Sus scrofa MYCBP2 – RCR-type E3 ubiquitin transferase [A0A287AXI4]

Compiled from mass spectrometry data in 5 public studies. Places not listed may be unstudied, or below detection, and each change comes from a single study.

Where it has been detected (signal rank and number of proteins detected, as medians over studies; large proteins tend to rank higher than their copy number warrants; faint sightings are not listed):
* pancreatic ductal organoids	#2200 of 8300 (1 study)
* pancreas	#3500 of 6500 (2 studies, 3400 to 3600)
* caudate nucleus	#3200 of 5100 (1 study)
* pituitary gland	#4100 of 6400 (1 study)